**Major royal jelly protein 5 (Mrjp5), Apis mellifera**

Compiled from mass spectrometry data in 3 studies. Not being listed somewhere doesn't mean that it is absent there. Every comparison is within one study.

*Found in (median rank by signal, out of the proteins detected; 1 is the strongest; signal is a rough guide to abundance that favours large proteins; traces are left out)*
venom; no. 73 of 450 (1 study)
antenna; no. 240 of 380 (1 study)
whole body; no. 520 of 1700 (1 study)